**PEBP1 Phosphatidylethanolamine-binding protein 1 in Bos taurus**

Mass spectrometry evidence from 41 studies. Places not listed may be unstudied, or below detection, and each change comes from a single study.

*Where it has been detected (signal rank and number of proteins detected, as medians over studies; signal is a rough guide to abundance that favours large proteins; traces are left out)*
• vitreous humor: #9 of 1200 (1 study)
• testis: #23 of 4400 (1 study)
• anterior pituitary: #44 of 3800 (1 study)
• rumen wall: #24 of 560 (1 study)
• liver: #29 of 720 (1 study)
• oocytes: #34 of 700 (2 studies, 28 to 41)
• kidney: #120 of 5200 (1 study)
• cerebral cortex: #68 of 1200 (1 study)
• arcuate nucleus: #150 of 4300 (1 study)
• longissimus thoracis muscle: #59 of 600 (1 study)
• cumulus cells: #120 of 2100 (1 study)
• skeletal muscle: #62 of 580 (2 studies, 51 to 74)
• embryo: #130 of 1700 (1 study)
• foodcrust: #52 of 230 (1 study)
• myoblasts: #270 of 4800 (1 study)
• sperm: #160 of 1700 (3 studies, 130 to 170)
• granulosa cells: #250 of 4100 (1 study)
• 4-6 cell embryo: #170 of 1600 (1 study)
• 8-12 cell embryo: #170 of 1600 (1 study)
• submandibular gland: #320 of 3100 (1 study)
• milk somatic cells: #230 of 1500 (1 study)
• blastocyst: #310 of 2200 (2 studies, 73 to 550)
• endometrial epithelial cells: #280 of 1700 (1 study)
• rumen epithelium: #390 of 3000 (1 study)
• corpus luteum: #330 of 1700 (1 study)
• kefir (microbial community with Bos taurus): #210 of 390 (1 study)
• milk (Bos mutus with Bos taurus): #220 of 410 (1 study)
• milk: #220 of 410 (2 studies, 200 to 240)
• yogurt (microbial community with Bos taurus): #270 of 580 (1 study)
• blood serum: #260 of 400 (1 study)
• MDBK cells: #800 of 3100 (1 study)
• MDBK cells (Bos taurus with Caprine alphaherpesvirus 1): #820 of 3100 (1 study)
• Brie cheese (microbial community with Bos taurus): #940 of 1400 (1 study)

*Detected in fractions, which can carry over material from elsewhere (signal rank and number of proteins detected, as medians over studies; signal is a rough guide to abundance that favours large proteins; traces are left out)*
• lens cortex, soluble fraction: #26 of 710 (1 study)
• rod outer segments, membranes: #84 of 2900 (1 study)
• seminal plasma, extracellular vesicles: #76 of 1800 (1 study)
• lens cortex, insoluble fraction: #120 of 1200 (1 study)
• ovarian cortex, decellularized extracellular matrix: #150 of 1900 (1 study)
• bone, guanidine HCl extract: #92 of 620 (1 study)
• bone, hydroxylamine extract: #92 of 410 (1 study)
• milk, extracellular vesicles: #110 of 500 (2 studies, 98 to 130)
• articular cartilage, culture medium: #110 of 470 (1 study)
• infant formula, extracellular vesicles: #140 of 480 (1 study)
• ovarian medulla, decellularized extracellular matrix: #300 of 2200 (1 study)
• BL20 cells, extracellular vesicles (Bos taurus with Theileria annulata): #230 of 810 (1 study)
• oviduct, decellularized extracellular matrix: #520 of 2500 (1 study)
• heart, mitochondria: #660 of 3500 (1 study)
• uterine fluid, extracellular vesicles: #570 of 2100 (1 study)
• endometrium, decellularized extracellular matrix: #580 of 1900 (1 study)

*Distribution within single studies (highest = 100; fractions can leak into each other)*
• ovarian cortex decellularized extracellular matrix 100, ovarian medulla decellularized extracellular matrix 40, oviduct decellularized extracellular matrix 28, endometrium decellularized extracellular matrix 20

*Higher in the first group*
• culture medium of knee articular cartilage explants from 1-2-week-old calves | dexamethasone vs none, both with injury plus cytokines | 1.7× (n=3)
• corpus luteum of German Fleckvieh dairy cows | estrous cycle day 8-12 vs day 5-7 | 2.3× (n=8)

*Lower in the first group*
• culture medium of knee articular cartilage explants from 1-2-week-old calves | mechanical injury vs uninjured | 2.2× (n=3)
• culture medium of knee articular cartilage explants from 1-2-week-old calves | injury plus cytokines vs untreated | 2× (n=3)

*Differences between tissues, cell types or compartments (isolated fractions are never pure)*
• insoluble fraction of lens cortex fiber cells from bovine lenses | outer cortex region 2 vs inner cortex | 2.6× lower (n=4)